## Tricarballylic acid

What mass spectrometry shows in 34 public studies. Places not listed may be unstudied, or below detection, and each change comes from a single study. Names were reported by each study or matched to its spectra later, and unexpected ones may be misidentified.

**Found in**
- feces (Homo sapiens) [4 studies]
- blood plasma (Mus musculus) [3 studies]
- blood plasma (Homo sapiens) [2 studies]
- urine (Homo sapiens) [2 studies]
- cecal contents (Mus musculus) [2 studies]
- blood serum (Mus musculus) [2 studies]
- plant tissue (Coptis chinensis) [1 study]
- edible part (Fragaria x ananassa) [1 study]
- edible part (Glycine max) [1 study]
- blood serum (Homo sapiens) [1 study]
- keratinocytes (Homo sapiens) [1 study]
- fibroblasts (Homo sapiens) [1 study]
- BeWo cells (Homo sapiens) [1 study]
- liver (Homo sapiens) [1 study]
- silage (Medicago sativa) [1 study]
- glioblastoma neurospheres (Mus musculus) [1 study]
- cecal contents (Mus musculus with Clostridioides difficile) [1 study]
- lung (Mus musculus) [1 study]
- feces (Mus musculus) [1 study]
- cecal contents (Mus musculus with Anaerostipes sp.) [1 study]
- cecal contents (Mus musculus with Citrobacter portucalensis) [1 study]
- feces (Mus musculus with Anaerostipes sp.) [1 study]
- feces (Mus musculus with Citrobacter portucalensis) [1 study]
- blood serum (Mus musculus with Citrobacter portucalensis) [1 study]
- urine (Mus musculus) [1 study]
- urine (Mus musculus with Bacteroides thetaiotaomicron with Collinsella aerofaciens with Eubacterium rectale with Parabacteroides distasonis with Edwardsiella tarda) [1 study]
- urine (Mus musculus with Bacteroides thetaiotaomicron with Collinsella aerofaciens with Eubacterium rectale with Parabacteroides distasonis with Edwardsiella tarda with Clostridium sporogenes) [1 study]
- urine (Mus musculus with Bacteroides thetaiotaomicron) [1 study]
- urine (Mus musculus with Clostridium sporogenes) [1 study]
- urine (Mus musculus with Citrobacter portucalensis) [1 study]
- cecum (Mus musculus with Escherichia coli) [1 study]
- cecum (Mus musculus) [1 study]
- heart (Mus musculus) [1 study]
- colon mucosa (Mus musculus) [1 study]
- extensor digitorum longus muscle (Mus musculus) [1 study]
- soleus muscle (Mus musculus) [1 study]
- gastrocnemius muscle (Mus musculus) [1 study]
- edible part (Olea europaea) [1 study]
- rumen fluid (Ovis aries) [1 study]
- edible part (Prunus persica) [1 study]
- edible part (Pyrus communis) [1 study]
- blood plasma (Rattus norvegicus) [1 study]
- feces (microbial community with Homo sapiens) [1 study]

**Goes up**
- high-cellulose purified diet with 8% inulin vs low-fiber purified diet, both with anti-PD-1 [feces of female C57BL/6J mice bearing subcutaneous tumors]: 3.4× (n=6)

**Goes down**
- 30 h after C. difficile challenge vs before challenge [cecal content of cefoperazone-treated adult C57BL/6 mice]: 2.4× (n=7)
- colorectal adenoma vs healthy controls [human feces]: 4.2× (n=30)
- colorectal cancer vs healthy controls [human feces]: 2.8× (n=30)
- SLU-PP-915 vs vehicle, both after transverse aortic constriction [heart tissue of mice]: 7× (n=5)
- antibiotics vs control water, both in air [lung tissue of adult male C57BL/6J mice]: 1.7× (n=7)
- five-member bacterial community vs germ-free [urine of adult male Swiss Webster mice]: 1.8× (n=3)
- six-member bacterial community vs germ-free [urine of adult male Swiss Webster mice]: 1.8× (n=3)
- conventional microbiota vs germ-free [urine of adult male Swiss Webster mice]: 2.4× (n=3)